HMG box domain-containing protein (EGM_18157), Macaca fascicularis [A0A2K5U4C4]

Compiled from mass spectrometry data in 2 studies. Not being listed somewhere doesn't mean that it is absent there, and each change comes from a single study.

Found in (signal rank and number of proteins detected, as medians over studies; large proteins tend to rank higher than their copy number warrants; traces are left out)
- cerebral cortex: no. 1000 of 5300 (1 study)
- liver: no. 1000 of 4300 (1 study)
- spinal cord: no. 1200 of 5200 (1 study)